# Cu(2+)-transporting P-type ATPase (CCC2) in Candida albicans

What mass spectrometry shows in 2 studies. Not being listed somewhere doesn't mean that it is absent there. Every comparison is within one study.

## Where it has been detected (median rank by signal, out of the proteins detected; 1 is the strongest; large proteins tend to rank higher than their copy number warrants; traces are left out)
- cultured cells [no. 3200 of 4600 (1 study)]

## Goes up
- Lee medium vs YNB minimal medium [Candida albicans SC5314 cells]: 2.9× (n=4)

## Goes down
- 15 min copper stress vs before copper, wild type [Candida albicans cells]: 2.1× (n=3)
- 60 min copper stress vs before copper, wild type [Candida albicans cells]: 2.1× (n=2)